Cavia porcellus Cse1l, Importin N-terminal domain-containing protein [A0A286XCP2]

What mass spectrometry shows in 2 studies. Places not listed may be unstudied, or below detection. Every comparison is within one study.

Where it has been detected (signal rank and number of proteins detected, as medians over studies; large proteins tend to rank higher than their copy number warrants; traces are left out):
retina; rank 330 of 6600 (1 study)
choroid; rank 340 of 6700 (1 study)
sclera; rank 460 of 6100 (1 study)
cochlea; rank 850 of 1300 (1 study)